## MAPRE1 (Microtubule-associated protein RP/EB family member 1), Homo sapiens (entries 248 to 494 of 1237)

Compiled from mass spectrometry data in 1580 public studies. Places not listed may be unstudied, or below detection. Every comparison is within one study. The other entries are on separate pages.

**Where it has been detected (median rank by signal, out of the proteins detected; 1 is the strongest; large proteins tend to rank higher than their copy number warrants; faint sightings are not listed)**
• SiHa cells: #260 of 1400 (1 study)
• osteosarcoma cells: #580 of 7100 (1 study)
• thymus: #380 of 3100 (1 study)
• A549 cells (Homo sapiens with Severe acute respiratory syndrome coronavirus 2): #440 of 4100 (4 studies, 360 to 720)
• MV4-11 cells: #550 of 6300 (6 studies, 510 to 1700)
• MEG-01 cells: #590 of 7300 (2 studies, 340 to 840)
• kidney tubular epithelial cells: #670 of 9200 (1 study)
• LPS141 cells: #570 of 6600 (1 study)
• CD4+ T cells: #500 of 5200 (4 studies, 380 to 1700)
• iPSC-derived neural cells: #630 of 8300 (1 study)
• HT-29 cells: #590 of 7100 (6 studies, 230 to 1300)
• HBEC3-KT cells: #470 of 4600 (1 study)
• colon goblet cells: #570 of 6800 (1 study)
• Huh7 cells (Homo sapiens with SARS coronavirus): #560 of 6500 (1 study)
• monocytes: #380 of 2900 (4 studies, 220 to 640)
• frontal lobe: #380 of 3000 (1 study)
• KMS-34 cells: #480 of 4700 (1 study)
• Ewing sarcoma cells: #600 of 7300 (1 study)
• TIG-3 cells: #570 of 6700 (1 study)
• high-grade glioma: #410 of 3500 (2 studies, 55 to 770)
• prostate cancer cells: #590 of 7100 (3 studies, 310 to 760)
• QBI-293 cells: #590 of 7000 (1 study)
• Calu-3 cells: #610 of 7400 (2 studies, 360 to 860)
• NT2 cells: #550 of 6100 (2 studies, 460 to 640)
• BeWo b30 cells: #450 of 4000 (1 study)
• MDA-MB-415 cells: #450 of 4000 (1 study)
• MKN cells: #340 of 2200 (1 study)
• U251 cells: #520 of 5400 (3 studies, 260 to 560)
• Huh7 xenograft tumor (Homo sapiens with Mus musculus): #470 of 4400 (1 study)
• MO3.13 cells: #290 of 1700 (3 studies, 160 to 370)
• bone marrow plasma cells: #500 of 4900 (2 studies, 450 to 560)
• SW480 and SW620 cells: #440 of 3700 (1 study)
• PL-21 cells: #540 of 5700 (1 study)
• BE(2)-C cells: #530 of 5400 (2 studies, 240 to 820)
• brainstem organoids: #400 of 3000 (1 study)
• keratinocytes: #460 of 4100 (6 studies, 300 to 1200)
• HGEK-16 gingival keratinocytes (Homo sapiens with Aggregatibacter aphrophilus with Aggregatibacter actinomycetemcomitans): #420 of 3300 (1 study)
• JHOC-5 cells: #600 of 6900 (2 studies, 590 to 610)
• mobilized peripheral blood CD34+ cells: #660 of 8300 (1 study)
• carotid artery: #340 of 2200 (1 study)
• T cells: #450 of 3700 (7 studies, 280 to 1400)
• Huh7 cells (Homo sapiens with MERS coronavirus): #610 of 6900 (1 study)
• NCI-H1975 cells: #540 of 5500 (2 studies, 260 to 830)
• HCCLM3 cells: #560 of 5800 (1 study)
• RPE1 cells: #410 of 3000 (5 studies, 230 to 800)
• MM.1S cells: #560 of 5600 (8 studies, middle half 460 to 630)
• HGEK-16 gingival keratinocytes (Homo sapiens with Aggregatibacter aphrophilus): #430 of 3300 (1 study)
• LS174T cells: #510 of 4700 (2 studies, 440 to 580)
• 2102Ep cells: #420 of 3200 (1 study)
• monocyte-derived mature dendritic cells: #460 of 3900 (1 study)
• DLD-1 cells: #460 of 3800 (9 studies, middle half 380 to 540)
• C3A cells: #440 of 3400 (1 study)
• SD-1 cells: #560 of 5700 (1 study)
• HT-1080 cells: #530 of 5000 (5 studies, 160 to 850)
• hTERT-BJ-5ta fibroblasts: #360 of 2300 (1 study)
• HepG2 cells: #580 of 5800 (21 studies, middle half 450 to 760)
• T24 cells: #500 of 4400 (4 studies, 180 to 860)
• iPS cells: #440 of 3400 (5 studies, 320 to 570)
• iPSC-derived cardiomyocyte differentiation culture: #500 of 4400 (1 study)
• H4 neuroglioma cells: #440 of 3500 (1 study)
• NCI-H1568 cells: #640 of 7200 (1 study)
• coronary artery smooth muscle cells: #450 of 3600 (2 studies, 400 to 510)
• A2780 cells: #590 of 6100 (4 studies, 430 to 730)
• DU145 cells: #600 of 6200 (2 studies, 520 to 680)
• SU.86.86 cells: #680 of 7900 (1 study)
• MIA PaCa-2 cells: #550 of 5100 (13 studies, middle half 500 to 630)
• QH cells: #460 of 3500 (1 study)
• HCT116 cells: #550 of 5100 (34 studies, middle half 490 to 640)
• HFF-1 cells: #530 of 4700 (4 studies, 280 to 550)
• Mono-Mac-6 cells: #600 of 6000 (1 study)
• ovarian tumor: #660 of 7300 (3 studies, 480 to 950)
• PC-3 cells: #590 of 5800 (10 studies, middle half 400 to 700)
• neuroblastoma cells: #310 of 1600 (3 studies, 280 to 360)
• brain microvascular endothelial cells: #540 of 4900 (5 studies, 300 to 680)
• HLE-B3 cells: #530 of 4600 (1 study)
• liver sinusoidal endothelial cells: #640 of 6800 (1 study)
• K562 cells: #600 of 5900 (24 studies, middle half 500 to 770)
• iPSC-derived cardiac cells: #640 of 6800 (1 study)
• iPSC-derived microglia: #540 of 4800 (4 studies, 240 to 2000)
• H1688 cells: #360 of 2200 (1 study)
• HGEK-16 gingival keratinocytes: #430 of 3100 (1 study)
• RD cells: #690 of 7700 (2 studies, 620 to 760)
• OVCAR-3 cells: #670 of 7300 (3 studies, 220 to 1100)
• A549-ACE2 cells: #590 of 5700 (3 studies, 440 to 730)
• myoblasts: #410 of 2700 (2 studies, 250 to 560)
• HGEK-16 gingival keratinocytes (Homo sapiens with Aggregatibacter actinomycetemcomitans): #450 of 3300 (1 study)
• MRC-5 cells (Homo sapiens with Simian adenovirus Y25 with Severe acute respiratory syndrome coronavirus 2): #600 of 5900 (1 study)
• iPSC-derived macrophages: #530 of 4500 (4 studies, 440 to 840)
• colorectal cancer organoids: #620 of 6200 (3 studies, 540 to 880)
• PSN1 cells: #740 of 8900 (1 study)
• EBC-1 cells: #560 of 5000 (2 studies, 510 to 600)
• Kasumi-1 cells: #530 of 4500 (3 studies, 480 to 880)
• Huh7 cells (Homo sapiens with Severe acute respiratory syndrome coronavirus 2): #610 of 5900 (2 studies, 500 to 720)
• dermal lymphatic endothelial cells: #540 of 4600 (1 study)
• intestinal epithelial cell monolayers: #590 of 5500 (1 study)
• SW1990 cells: #660 of 7000 (1 study)
• dental pulp stem cells: #520 of 4400 (1 study)
• BPH1 cells: #320 of 1600 (1 study)
• neuroepithelial stem cells: #450 of 3200 (1 study)
• iPSC-derived neuronal cells: #690 of 7600 (1 study)
• BJ-5ta cells: #640 of 6400 (1 study)
• A375 cells: #600 of 5800 (15 studies, middle half 520 to 790)
• ML-2 cells: #610 of 5800 (1 study)
• MelJuSo cells: #570 of 5000 (2 studies, 420 to 720)
• SGBS preadipocytes: #410 of 2600 (1 study)
• Patu-T cells: #420 of 2800 (1 study)
• RKO cells: #580 of 5200 (9 studies, middle half 360 to 1200)
• H292 cells: #330 of 1700 (1 study)
• H1792 cells: #430 of 2900 (1 study)
• T47D cells: #530 of 4300 (8 studies, middle half 290 to 660)
• stem cell-derived cardiomyocyte aggregates: #510 of 4000 (1 study)
• choroid plexus organoids: #640 of 6300 (1 study)
• SK-HEP-1 cells: #490 of 3600 (1 study)
• tumor interstitial fluid: #300 of 1400 (2 studies, 250 to 350)
• trophectoderm stem cells: #440 of 3000 (1 study)
• Hs 578T cells: #610 of 5600 (2 studies, 290 to 930)
• UM-UC-3 cells: #520 of 4100 (2 studies, 390 to 650)
• KGN cells: #520 of 4100 (3 studies, 450 to 630)
• umbilical vein endothelial cells: #520 of 4100 (6 studies, 330 to 680)
• RPMI-8226 cells: #570 of 4900 (3 studies, 340 to 580)
• LM3 cells: #590 of 5300 (1 study)
• HCT-15 cells: #620 of 5900 (2 studies, 470 to 780)
• MM6 cells: #630 of 5900 (1 study)
• OCI-AML5 cells: #630 of 5900 (1 study)
• triple-negative breast cancer cells: #390 of 2300 (1 study)
• SeAx cells: #480 of 3500 (1 study)
• THP-1 macrophages: #570 of 4800 (9 studies, middle half 390 to 640)
• OCI-Ly1 cells: #730 of 7900 (1 study)
• pancreatic tumor: #590 of 5100 (4 studies, 440 to 660)
• urinary bladder: #460 of 3100 (2 studies, 220 to 700)
• peripheral blood mononuclear cells: #640 of 5900 (5 studies, 550 to 890)
• DKFZ-BT66 cells: #630 of 5700 (1 study)
• UT-7 cells: #640 of 5900 (1 study)
• oocytes: #360 of 1900 (1 study)
• NB4 cells: #580 of 4900 (2 studies, 500 to 670)
• KURAMOCHI cells: #590 of 5100 (1 study)
• osteoblasts: #700 of 7100 (1 study)
• iPSC-derived cardiomyocytes: #570 of 4600 (8 studies, middle half 440 to 680)
• differentiated neurons: #470 of 3200 (1 study)
• SUIT-2 cells: #400 of 2300 (2 studies, 390 to 420)
• A549 cells (Homo sapiens with Human adenovirus C serotype 5): #630 of 5600 (1 study)
• Capan-2 cells: #410 of 2400 (3 studies, 380 to 550)
• HaCaT cells (Homo sapiens with Human alphaherpesvirus 1): #640 of 5800 (1 study)
• low-density neutrophils: #480 of 3200 (1 study)
• pancreatic tumor epithelium: #480 of 3200 (1 study)
• iPSC-derived cortical neurons: #630 of 5500 (2 studies, 320 to 940)
• A549-hACE2 cells (Homo sapiens with Severe acute respiratory syndrome coronavirus 2): #700 of 6700 (1 study)
• BT40 cells: #580 of 4600 (1 study)
• bone marrow: #530 of 3800 (2 studies, 250 to 800)
• HPAF-II cells: #440 of 2700 (3 studies, 240 to 490)
• PL45 cells: #420 of 2500 (1 study)
• lung adenocarcinoma cells: #720 of 7100 (2 studies, 340 to 1100)
• HFFF-TERT fibroblasts (Homo sapiens with Human betaherpesvirus 5): #710 of 7000 (2 studies, 660 to 760)
• monocyte-derived macrophages: #560 of 4300 (9 studies, middle half 500 to 720)
• A549 cells (Homo sapiens with Simian adenovirus Y25 with Severe acute respiratory syndrome coronavirus 2): #680 of 6400 (1 study)
• A549-ACE2 cells (Homo sapiens with Severe acute respiratory syndrome-related coronavirus): #640 of 5700 (1 study)
• subplate: #250 of 830 (1 study)
• skin organoid epidermis: #720 of 7100 (1 study)
• diffuse intrinsic pontine glioma cells: #440 of 2600 (1 study)
• lentoid bodies: #800 of 8700 (1 study)
• embryonic stem cells: #720 of 7100 (6 studies, 240 to 1000)
• Expi293F cells: #500 of 3400 (1 study)
• A549-hACE2 cells: #700 of 6700 (1 study)
• LS180 cells: #900 of 11000 (1 study)
• A549-ACE2 cells (Homo sapiens with Severe acute respiratory syndrome coronavirus 2): #650 of 5700 (3 studies, 450 to 680)
• CD8+ CAR-T cells: #690 of 6400 (1 study)
• SNU-C5 cells (Homo sapiens with Escherichia coli): #830 of 9100 (1 study)
• umbilical cord blood: #410 of 2200 (1 study)
• coronary artery endothelial cells: #550 of 3900 (4 studies, 330 to 720)
• skeletal muscle myotubes: #510 of 3400 (2 studies, 390 to 640)
• MDA-MB-468 cells: #660 of 5600 (5 studies, 460 to 1700)
• MNT-1 cells: #670 of 5800 (2 studies, 430 to 910)
• 22Rv1 cells: #620 of 5100 (9 studies, middle half 560 to 800)
• bone marrow leukemic blasts: #410 of 2200 (1 study)
• teratoma: #510 of 3400 (1 study)
• PLB-985 cells: #680 of 5900 (1 study)
• SK-OV-3 cells: #550 of 3900 (5 studies, 230 to 730)
• pancreatic β-like cell spheroids: #430 of 2400 (1 study)
• HEK293T cells (Homo sapiens with Human immunodeficiency virus 2): #250 of 820 (1 study)
• ReN-derived astrocytes: #430 of 2300 (1 study)
• SCC13 cells: #580 of 4400 (1 study)
• THP-1 cells (Homo sapiens with Mycobacterium marinum): #490 of 3100 (1 study)
• aortic smooth muscle cells: #650 of 5300 (1 study)
• HK-2 cells (Homo sapiens with Severe acute respiratory syndrome coronavirus 2): #590 of 4300 (1 study)
• UPMD2 cells: #500 of 3200 (1 study)
• SW48 cells: #520 of 3400 (1 study)
• DKFZ-BT40 cells: #670 of 5600 (1 study)
• blood neutrophils: #530 of 3500 (10 studies, middle half 430 to 1100)
• trophoblast stem cells: #650 of 5200 (2 studies, 550 to 750)
• NCI-H838 cells: #500 of 3100 (1 study)
• HFFF-TERT fibroblasts (Homo sapiens with Vaccinia virus): #750 of 6900 (2 studies, 530 to 980)
• myotubes: #460 of 2500 (3 studies, 240 to 610)
• SNU-C5 cells: #810 of 8000 (1 study)
• neutrophils: #490 of 2900 (5 studies, 130 to 560)
• synovial fibroblasts: #580 of 4100 (2 studies, 300 to 860)
• reticulocytes: #310 of 1200 (1 study)
• OVSAHO cells: #640 of 5000 (1 study)
• lung tumor: #630 of 4700 (5 studies, 440 to 790)
• fibroblasts (Homo sapiens with Murine respirovirus): #780 of 7300 (1 study)
• THP-1 cells: #610 of 4400 (18 studies, middle half 450 to 790)
• EOL-1 cells: #700 of 5900 (1 study)
• CFPAC-1 cells: #430 of 2200 (2 studies, 410 to 440)
• peripheral blood leukemia cells: #690 of 5600 (3 studies, 670 to 790)
• AsPC-1 cells: #580 of 4000 (3 studies, 560 to 650)
• IMR-32 cells: #520 of 3200 (1 study)
• intrahepatic cholangiocarcinoma cell lines: #470 of 2700 (1 study)
• stem cell-derived cerebral organoids: #690 of 5600 (1 study)
• aortic endothelial cells: #720 of 6100 (2 studies, 470 to 970)
• hCMEC/D3 cells: #680 of 5500 (2 studies, 650 to 720)
• IMR-90 cells: #800 of 7500 (1 study)
• embryoid bodies: #790 of 7200 (1 study)
• hepatocyte-like cells: #530 of 3300 (1 study)
• HFFF-TERT fibroblasts: #770 of 6900 (2 studies, 540 to 1000)
• OCI-AML3 cells: #610 of 4300 (3 studies, 500 to 650)
• HFF-1 cells (Homo sapiens with Monkeypox virus): #510 of 3000 (1 study)
• colorectal tumor: #590 of 4000 (5 studies, 470 to 900)
• KG-1a cells: #720 of 6000 (1 study)
• patient-derived tumoroids: #760 of 6600 (1 study)
• enteroids: #740 of 6300 (1 study)
• head and neck squamous cell carcinoma tumor: #900 of 9200 (1 study)
• HaCaT cells: #540 of 3200 (8 studies, middle half 490 to 600)
• JJN-3 cells: #870 of 8400 (1 study)
• KM12 cells: #710 of 5500 (2 studies, 640 to 770)
• GP2d cells: #750 of 6200 (1 study)
• THP-1 macrophages (Homo sapiens with Vaccinia virus): #810 of 7200 (1 study)
• olfactory bulb: #500 of 2700 (1 study)
• UPMM3 cells: #540 of 3200 (1 study)
• acute myeloid leukemia cells: #630 of 4300 (1 study)
• RERF-LC-KJ cells: #550 of 3300 (1 study)
• RS4;11 cells: #730 of 5800 (1 study)
• UPMM2 cells: #530 of 3000 (1 study)
• MUTZ-3 cells: #620 of 4200 (1 study)
• glioblastoma: #570 of 3400 (8 studies, middle half 540 to 660)
• melanoma tumor: #510 of 2700 (1 study)
• MCF-7 cells: #660 of 4600 (33 studies, middle half 550 to 880)
• THP-1 cells (Homo sapiens with Semliki Forest virus): #680 of 4900 (1 study)
• dermal fibroblasts: #710 of 5300 (10 studies, middle half 560 to 970)
• pericytes (Homo sapiens with Severe acute respiratory syndrome coronavirus 2): #790 of 6500 (1 study)
• decidua: #430 of 1900 (1 study)
• naive B cells: #560 of 3300 (2 studies, 340 to 790)
• NCI-H929 cells: #900 of 8500 (1 study)
• tumor-associated macrophages: #670 of 4700 (2 studies, 410 to 930)
• myoblasts (Homo sapiens with Zika virus): #560 of 3300 (1 study)
• C1R cells: #460 of 2200 (1 study)
• K029A cells: #800 of 6600 (1 study)
• brain endothelial cells: #910 of 8500 (1 study)
• WaGa cells (Homo sapiens with Merkel cell polyomavirus): #640 of 4200 (1 study)